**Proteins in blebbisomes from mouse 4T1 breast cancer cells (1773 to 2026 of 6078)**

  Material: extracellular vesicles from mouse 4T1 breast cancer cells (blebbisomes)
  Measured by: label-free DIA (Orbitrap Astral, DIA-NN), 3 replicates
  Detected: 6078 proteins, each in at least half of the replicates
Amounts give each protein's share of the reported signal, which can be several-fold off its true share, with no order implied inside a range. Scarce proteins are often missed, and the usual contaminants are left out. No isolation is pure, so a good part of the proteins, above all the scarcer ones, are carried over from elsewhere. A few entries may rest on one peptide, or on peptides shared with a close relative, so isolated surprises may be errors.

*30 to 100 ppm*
  Aars2 – Alanine--tRNA ligase, mitochondrial [Q14CH7]
  Abcg2 – Broad substrate specificity ATP-binding cassette transporter ABCG2 [Q7TMS5]
  Abhd12 – Lysophosphatidylserine lipase ABHD12 [Q99LR1]
  Acot5 – Acyl-coenzyme A thioesterase 5 [Q6Q2Z6]
  Acsf3 – Malonate--CoA ligase ACSF3, mitochondrial [Q3URE1]
  Ago2 – Protein argonaute-2 [Q8CJG0]
  Agpat5 – 1-acyl-sn-glycerol-3-phosphate acyltransferase epsilon [Q9D1E8]
  Aimp1 – Aminoacyl tRNA synthase complex-interacting multifunctional protein 1 [P31230]
  Aldh6a1 – Methylmalonate-semialdehyde/malonate-semialdehyde dehydrogenase [acylating], mitochondrial [Q9EQ20]
  Anapc1 – Anaphase-promoting complex subunit 1 [P53995]
  Ankle1 – Ankyrin repeat and LEM domain-containing protein 1 [A8VU90]
  Ap1b1 – AP-1 complex subunit beta-1 [O35643]
  Ap3d1 – AP-3 complex subunit delta-1 [O54774]
  Api5 – Apoptosis inhibitor 5 [O35841]
  App – Amyloid-beta precursor protein [P12023]
  Aqp1 – Aquaporin-1 [Q02013]
  Arhgef1 – Rho guanine nucleotide exchange factor 1 [Q61210]
  Atf6b – Cyclic AMP-dependent transcription factor ATF-6 beta [O35451]
  Atp11b – Phospholipid-transporting ATPase IF [Q6DFW5]
  Atp6v1c1 – V-type proton ATPase subunit C 1 [Q9Z1G3]
  Atp6v1f – V-type proton ATPase subunit F [Q9D1K2]
  Atp6v1h – V-type proton ATPase subunit H [Q8BVE3]
  Bag2 – BAG family molecular chaperone regulator 2 [Q91YN9]
  Bckdha – 2-oxoisovalerate dehydrogenase subunit alpha, mitochondrial [P50136]
  Camk1 – Calcium/calmodulin-dependent protein kinase type 1 [Q91YS8]
  Carhsp1 – Calcium-regulated heat stable protein 1 [Q9CR86]
  Ccdc167 – Coiled-coil domain-containing protein 167 [Q9D162]
  Cd9 – CD9 antigen [P40240]
  Cdc123 – Translation initiation factor eIF2 assembly protein [Q8CII2]
  Cdc42bpb – Serine/threonine-protein kinase MRCK beta [Q7TT50]
  Cep57 – Centrosomal protein of 57 kDa [Q8CEE0]
  Cgn – Cingulin [P59242]
  Chchd2 – Coiled-coil-helix-coiled-coil-helix domain-containing protein 2 [Q9D1L0]
  Chchd4 – Mitochondrial intermembrane space import and assembly protein 40 [Q8VEA4]
  Chchd6 – MICOS complex subunit Mic25 [Q91VN4]
  Chic2 – Cysteine-rich hydrophobic domain-containing protein 2 [Q9D9G3]
  Chmp7 – Charged multivesicular body protein 7 [Q8R1T1]
  Cluh – Clustered mitochondria protein homolog [Q5SW19]
  Cmtm6 – CKLF-like MARVEL transmembrane domain-containing protein 6 [Q9CZ69]
  Cops2 – COP9 signalosome complex subunit 2 [P61202]
  Coq5 – 2-methoxy-6-polyprenyl-1,4-benzoquinol methylase, mitochondrial [Q9CXI0]
  Coq6 – Ubiquinone biosynthesis monooxygenase COQ6, mitochondrial [Q8R1S0]
  Coq7 – NADPH-dependent 3-demethoxyubiquinone 3-hydroxylase, mitochondrial [P97478]
  Coro1b – Coronin-1B [Q9WUM3]
  Cox15 – Heme A synthase COX15 [Q8BJ03]
  Cpe – Carboxypeptidase E [Q00493]
  Csde1 – Cold shock domain-containing protein E1 [Q91W50]
  Csnk1a1 – Casein kinase I isoform alpha [Q8BK63]
  Cst3 – Cystatin-C [P21460]
  Ctps2 – CTP synthase 2 [P70303]
  Cuta – Protein CutA [Q9CQ89]
  Cyb5a – Cytochrome b5 [P56395]
  D2hgdh – D-2-hydroxyglutarate dehydrogenase, mitochondrial [Q8CIM3]
  Dbn1 – Drebrin [Q9QXS6]
  Dbt – Lipoamide acyltransferase component of branched-chain alpha-keto acid dehydrogenase complex, mitochondrial [P53395]
  Ddr2 – Discoidin domain-containing receptor 2 [Q62371]
  Ddx1 – ATP-dependent RNA helicase DDX1 [Q91VR5]
  Ddx19a – ATP-dependent RNA helicase DDX19A [Q61655]
  Ddx28 – Probable ATP-dependent RNA helicase DDX28 [Q9CWT6]
  Dnajb14 – DnaJ homolog subfamily B member 14 [Q149L6]
  Dync1i2 – Cytoplasmic dynein 1 intermediate chain 2 [O88487]
  Dync1li2 – Cytoplasmic dynein 1 light intermediate chain 2 [Q6PDL0]
  Dynlrb1 – Dynein light chain roadblock-type 1 [P62627]
  Ei24 – Etoposide-induced protein 2.4 [Q61070]
  Eif3i – Eukaryotic translation initiation factor 3 subunit I [Q9QZD9]
  Eif4e – Eukaryotic translation initiation factor 4E [P63073]
  Endog – Endonuclease G, mitochondrial [O08600]
  Enpp4 – Bis(5'-adenosyl)-triphosphatase enpp4 [Q8BTJ4]
  Epb41l5 – Band 4.1-like protein 5 [Q8BGS1]
  Eprs1 – Bifunctional glutamate/proline--tRNA ligase [Q8CGC7]
  Eps8l2 – Epidermal growth factor receptor kinase substrate 8-like protein 2 [Q99K30]
  Erap1 – Endoplasmic reticulum aminopeptidase 1 [Q9EQH2]
  Erh – Enhancer of rudimentary homolog [P84089]
  Exoc4 – Exocyst complex component 4 [O35382]
  Fam234b – Protein FAM234B [Q8BYI8]
  Fastkd5 – FAST kinase domain-containing protein 5, mitochondrial [Q7TMV3]
  Fdft1 – Squalene synthase [P53798]
  Filip1l – Filamin A-interacting protein 1-like [Q6P6L0]
  Fis1 – Mitochondrial fission 1 protein [Q9CQ92]
  Fmnl1 – Formin-like protein 1 [Q9JL26]
  Fubp1 – Far upstream element-binding protein 1 [Q91WJ8]
  Fuca1 – Tissue alpha-L-fucosidase [Q99LJ1]
  Fxr1 – RNA-binding protein FXR1 [Q61584]
  Gaa – Lysosomal alpha-glucosidase [P70699]
  Galnt1 – Polypeptide N-acetylgalactosaminyltransferase 1 [O08912]
  Galnt7 – N-acetylgalactosaminyltransferase 7 [Q80VA0]
  Gga1 – ADP-ribosylation factor-binding protein GGA1 [Q8R0H9]
  Gna14 – Guanine nucleotide-binding protein subunit alpha-14 [P30677]
  Gpd1l – Glycerol-3-phosphate dehydrogenase 1-like protein [Q3ULJ0]
  Gspt1 – Eukaryotic peptide chain release factor GTP-binding subunit ERF3A [Q8R050]
  Gtpbp10 – GTP-binding protein 10 [Q8K013]
  Guf1 – Translation factor Guf1, mitochondrial [Q8C3X4]
  Hgs – Hepatocyte growth factor-regulated tyrosine kinase substrate [Q99LI8]
  Hint2 – Adenosine 5'-monophosphoramidase HINT2 [Q9D0S9]
  Hmgb2 – High mobility group protein B2 [P30681]
  Hmgcs1 – Hydroxymethylglutaryl-CoA synthase, cytoplasmic [Q8JZK9]
  Hnrnpc – Heterogeneous nuclear ribonucleoproteins C1/C2 [Q9Z204]
  Hnrnph1 – Heterogeneous nuclear ribonucleoprotein H [O35737]
  Hnrnpl – Heterogeneous nuclear ribonucleoprotein L [Q8R081]
  Hsd17b11 – Estradiol 17-beta-dehydrogenase 11 [Q9EQ06]
  Hsd17b7 – 3-keto-steroid reductase/17-beta-hydroxysteroid dehydrogenase 7 [O88736]
  Hspa14 – Heat shock 70 kDa protein 14 [Q99M31]
  Hspbp1 – Hsp70-binding protein 1 [Q99P31]
  Isca1 – Iron-sulfur cluster assembly 1 homolog, mitochondrial [Q9D924]
  Iscu – Iron-sulfur cluster assembly enzyme ISCU [Q9D7P6]
  Isg15 – Ubiquitin-like protein ISG15 [Q64339]
  Itch – E3 ubiquitin-protein ligase Itchy [Q8C863]
  Lamtor2 – Ragulator complex protein LAMTOR2 [Q9JHS3]
  Large2 – Xylosyl- and glucuronyltransferase LARGE2 [Q5XPT3]
  Larp1 – La-related protein 1 [Q6ZQ58]
  Lclat1 – Lysocardiolipin acyltransferase 1 [Q3UN02]
  Lhfpl6 – LHFPL tetraspan subfamily member 6 protein [Q8BM86]
  Lima1 – LIM domain and actin-binding protein 1 [Q9ERG0]
  Lmf1 – Lipase maturation factor 1 [Q3U3R4]
  Lmnb1 – Lamin-B1 [P14733]
  Lnpk – Endoplasmic reticulum junction formation protein lunapark [Q7TQ95]
  Lrpap1 – Alpha-2-macroglobulin receptor-associated protein [P55302]
  Lyrm7 – Complex III assembly factor LYRM7 [Q9DA03]
  Mal2 – Protein MAL2 [Q8BI08]
  Man1a2 – Mannosyl-oligosaccharide 1,2-alpha-mannosidase IB [P39098]
  Map1s – Microtubule-associated protein 1S [Q8C052]
  Mapk13 – Mitogen-activated protein kinase 13 [Q9Z1B7]
  Mapk14 – Mitogen-activated protein kinase 14 [P47811]
  Mcm2 – DNA replication licensing factor MCM2 [P97310]
  Mcts1 – Malignant T-cell-amplified sequence 1 [Q9DB27]
  Me3 – NADP-dependent malic enzyme, mitochondrial [Q8BMF3]
  Memo1 – Protein MEMO1 [Q91VH6]
  Metap2 – Methionine aminopeptidase 2 [O08663]
  Micu1 – Calcium uptake protein 1, mitochondrial [Q8VCX5]
  Mlkl – Mixed lineage kinase domain-like protein [Q9D2Y4]
  Mospd2 – Motile sperm domain-containing protein 2 [Q9CWP6]
  Mpp1 – 55 kDa erythrocyte membrane protein [P70290]
  Mrm3 – rRNA methyltransferase 3, mitochondrial [Q5ND52]
  Mrpl16 – Large ribosomal subunit protein uL16m [Q99N93]
  Mrpl32 – Large ribosomal subunit protein bL32m [Q9DCI9]
  Mrpl48 – Large ribosomal subunit protein mL48 [Q8JZS9]
  Mrps12 – Small ribosomal subunit protein uS12m [O35680]
  Mrs2 – Magnesium transporter MRS2 homolog, mitochondrial [Q5NCE8]
  Mtfp1 – Mitochondrial fission process protein 1 [Q9CRB8]
  Naga – Alpha-N-acetylgalactosaminidase [Q9QWR8]
  Nasp – Nuclear autoantigenic sperm protein [Q99MD9]
  Ndrg1 – Protein NDRG1 [Q62433]
  Ndrg3 – Protein NDRG3 [Q9QYF9]
  Ndufab1 – Acyl carrier protein, mitochondrial [Q9CR21]
  Ndufb11 – NADH dehydrogenase [ubiquinone] 1 beta subcomplex subunit 11, mitochondrial [O09111]
  Nek7 – Serine/threonine-protein kinase Nek7 [Q9ES74]
  Nenf – Neudesin [Q9CQ45]
  Nit2 – Omega-amidase NIT2 [Q9JHW2]
  Nop56 – Nucleolar protein 56 [Q9D6Z1]
  Nsun2 – RNA cytosine C(5)-methyltransferase NSUN2 [Q1HFZ0]
  Odr4 – Protein odr-4 homolog [Q4PJX1]
  Osbpl11 – Oxysterol-binding protein-related protein 11 [Q8CI95]
  Pacc1 – Proton-activated chloride channel [Q9D771]
  Parl – Presenilin-associated rhomboid-like protein, mitochondrial [Q5XJY4]
  Pbdc1 – Protein PBDC1 [Q9D0B6]
  Pdcd6 – Programmed cell death protein 6 [P12815]
  Pfas – Phosphoribosylformylglycinamidine synthase [Q5SUR0]
  Pi4k2a – Phosphatidylinositol 4-kinase type 2-alpha [Q2TBE6]
  Pisd – Phosphatidylserine decarboxylase proenzyme, mitochondrial [Q8BSF4]
  Plin3 – Perilipin-3 [Q9DBG5]
  Plxna1 – Plexin-A1 [P70206]
  Pnpla8 – Calcium-independent phospholipase A2-gamma [Q8K1N1]
  Poglut2 – Protein O-glucosyltransferase 2 [Q9JHP7]
  Polrmt – DNA-directed RNA polymerase, mitochondrial [Q8BKF1]
  Ppp2r5e – Serine/threonine-protein phosphatase 2A 56 kDa regulatory subunit epsilon isoform [Q61151]
  Prpf6 – Pre-mRNA-processing factor 6 [Q91YR7]
  Prpf8 – Pre-mRNA-processing-splicing factor 8 [Q99PV0]
  Prpsap1 – Phosphoribosyl pyrophosphate synthase-associated protein 1 [Q9D0M1]
  Psme2 – Proteasome activator complex subunit 2 [P97372]
  Ptcd2 – Pentatricopeptide repeat-containing protein 2, mitochondrial [Q8R3K3]
  Ptp4a1 – Protein tyrosine phosphatase type IVA 1 [Q63739]
  Ptprj – Receptor-type tyrosine-protein phosphatase eta [Q64455]
  Purb – Transcriptional regulator protein Pur-beta [O35295]
  Qdpr – Dihydropteridine reductase [Q8BVI4]
  Rab12 – Ras-related protein Rab-12 [P35283]
  Rab35 – Ras-related protein Rab-35 [Q6PHN9]
  Rasa3 – Ras GTPase-activating protein 3 [Q60790]
  Rb1cc1 – RB1-inducible coiled-coil protein 1 [Q9ESK9]
  Rbmxl1 – RNA binding motif protein, X-linked-like-1 [Q91VM5]
  Rcc1l – RCC1-like G exchanging factor-like protein [Q9CYF5]
  Rmnd1 – Required for meiotic nuclear division protein 1 homolog [Q8CI78]
  Rnaset2a – Ribonuclease T2-A [C0HKG5]
  Rpl35a – Large ribosomal subunit protein eL33 [O55142]
  Rraga – Ras-related GTP-binding protein A [Q80X95]
  Rrm1 – Ribonucleoside-diphosphate reductase large subunit [P07742]
  Scpep1 – Retinoid-inducible serine carboxypeptidase [Q920A5]
  Sec22b – Vesicle-trafficking protein SEC22b [O08547]
  Sec61a2 – Protein transport protein Sec61 subunit alpha isoform 2 [Q9JLR1]
  Sel1l – Protein sel-1 homolog 1 [Q9Z2G6]
  Sh3gl1 – Endophilin-A2 [Q62419]
  Sigirr – Single Ig IL-1-related receptor [Q9JLZ8]
  Slc16a3 – Monocarboxylate transporter 4 [P57787]
  Slc25a25 – Mitochondrial adenyl nucleotide antiporter SLC25A25 [A2ASZ8]
  Slc25a51 – Mitochondrial nicotinamide adenine dinucleotide transporter SLC25A51 [Q5HZI9]
  Slc33a1 – Acetyl-coenzyme A transporter 1 [Q99J27]
  Slc35b2 – Adenosine 3'-phospho 5'-phosphosulfate transporter 1 [Q91ZN5]
  Slc39a13 – Zinc transporter ZIP13 [Q8BZH0]
  Slc4a7 – Sodium bicarbonate cotransporter 3 [Q8BTY2]
  Slirp – SRA stem-loop-interacting RNA-binding protein, mitochondrial [Q9D8T7]
  Smc4 – Structural maintenance of chromosomes protein 4 [Q8CG47]
  Smpd2 – Sphingomyelin phosphodiesterase 2 [O70572]
  Snap23 – Synaptosomal-associated protein 23 [O09044]
  Snx12 – Sorting nexin-12 [O70493]
  Snx6 – Sorting nexin-6 [Q6P8X1]
  Sorcs2 – VPS10 domain-containing receptor SorCS2 [Q9EPR5]
  Specc1 – Cytospin-B [Q5SXY1]
  Spr – Sepiapterin reductase [Q64105]
  Spryd4 – SPRY domain-containing protein 4 [Q91WK1]
  Sqle – Squalene monooxygenase [P52019]
  Stk10 – Serine/threonine-protein kinase 10 [O55098]
  Stk11ip – Serine/threonine-protein kinase 11-interacting protein [Q3TAA7]
  Stx8 – Syntaxin-8 [O88983]
  Sun1 – SUN domain-containing protein 1 [Q9D666]
  Tapbpl – Tapasin-related protein [Q8VD31]
  Tbcb – Tubulin-folding cofactor B [Q9D1E6]
  Tbck – TBC domain-containing protein kinase-like protein [Q8BM85]
  Tgm2 – Protein-glutamine gamma-glutamyltransferase 2 [P21981]
  Tinagl1 – Tubulointerstitial nephritis antigen-like [Q99JR5]
  Tln2 – Talin-2 [Q71LX4]
  Tm9sf1 – Transmembrane 9 superfamily member 1 [Q9DBU0]
  Tmed1 – Transmembrane emp24 domain-containing protein 1 [Q3V009]
  Tmem192 – Transmembrane protein 192 [Q9CXT7]
  Tmem205 – Transmembrane protein 205 [Q91XE8]
  Tmem258 – Dolichyl-diphosphooligosaccharide--protein glycosyltransferase subunit TMEM258 [P61166]
  Tmem54 – Transmembrane protein 54 [Q9D7S1]
  Tmem63a – Mechanosensitive cation channel TMEM63A [Q91YT8]
  Tmem70 – Transmembrane protein 70, mitochondrial [Q921N7]
  Tnik – Traf2 and NCK-interacting protein kinase [P83510]
  Tor1aip2 – Torsin-1A-interacting protein 2 [Q8BYU6]
  Tor1b – Torsin-1B [Q9ER41]
  Trappc3 – Trafficking protein particle complex subunit 3 [O55013]
  Ttll12 – Tubulin--tyrosine ligase-like protein 12 [Q3UDE2]
  Ttyh3 – Protein tweety homolog 3 [Q6P5F7]
  Tubb2a – Tubulin beta-2A chain [Q7TMM9]
  Txn2 – Thioredoxin, mitochondrial [P97493]
  U2af1 – Splicing factor U2AF 35 kDa subunit [Q9D883]
  Uap1l1 – UDP-N-acetylhexosamine pyrophosphorylase-like protein 1 [Q3TW96]
  Uba1y – Ubiquitin-like modifier-activating enzyme 1 Y [P31254]
  Uba2 – SUMO-activating enzyme subunit 2 [Q9Z1F9]
  Uba6 – Ubiquitin-like modifier-activating enzyme 6 [Q8C7R4]
  Ube2z – Ubiquitin-conjugating enzyme E2 Z [Q3UE37]
  Ubr4 – E3 ubiquitin-protein ligase UBR4 [A2AN08]
  Uchl5 – Ubiquitin carboxyl-terminal hydrolase isozyme L5 [Q9WUP7]
  Ufm1 – Ubiquitin-fold modifier 1 [P61961]
  Umps – Uridine 5'-monophosphate synthase [P13439]
  Usp10 – Ubiquitin carboxyl-terminal hydrolase 10 [P52479]
  Usp5 – Ubiquitin carboxyl-terminal hydrolase 5 [P56399]
  Vbp1 – Prefoldin subunit 3 [P61759]
  Vcam1 – Vascular cell adhesion protein 1 [P29533]
  Vps25 – Vacuolar protein-sorting-associated protein 25 [Q9CQ80]
  Vsig10 – V-set and immunoglobulin domain-containing protein 10 [D3YX43]
  Wdr77 – Methylosome protein WDR77 [Q99J09]
  Ykt6 – Synaptobrevin homolog YKT6 [Q9CQW1]
  Zpr1 – Zinc finger protein ZPR1 [Q62384]